MTMR1 (Phosphatidylinositol-3,5-bisphosphate 3-phosphatase), Sus scrofa

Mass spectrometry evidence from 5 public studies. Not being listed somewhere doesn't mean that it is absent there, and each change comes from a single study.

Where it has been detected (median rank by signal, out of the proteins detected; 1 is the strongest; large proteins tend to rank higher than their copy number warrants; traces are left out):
- cerebral cortex; no. 1800 of 4600 (1 study)
- caudate nucleus; no. 2600 of 5100 (1 study)
- pituitary gland; no. 3100 of 6400 (1 study)
- pancreatic ductal organoids; no. 4000 of 8300 (1 study)
- liver; no. 3400 of 5600 (1 study)
- anterior pituitary cells; no. 4100 of 6400 (1 study)